Bacteroides thetaiotaomicron murB (UDP-N-acetylenolpyruvoylglucosamine reductase) [Q8A806]

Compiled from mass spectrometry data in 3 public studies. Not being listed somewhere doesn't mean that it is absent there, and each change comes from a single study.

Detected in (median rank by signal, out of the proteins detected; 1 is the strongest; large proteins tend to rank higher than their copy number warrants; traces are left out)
  cultured cells (Bacteroides thetaiotaomicron with Agathobacter rectalis)	no. 850 of 2000 (1 study)
  cultured cells	no. 980 of 2000 (3 studies, 870 to 1100)

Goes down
  rokA (glucokinase) deletion vs wild type — whole cells of Bacteroides thetaiotaomicron VPI-5482 — 1.8-fold (n=5)
  rokA deletion in ppGpp0 background vs ppGpp0 alone — whole cells of Bacteroides thetaiotaomicron VPI-5482 — 1.6-fold (n=6)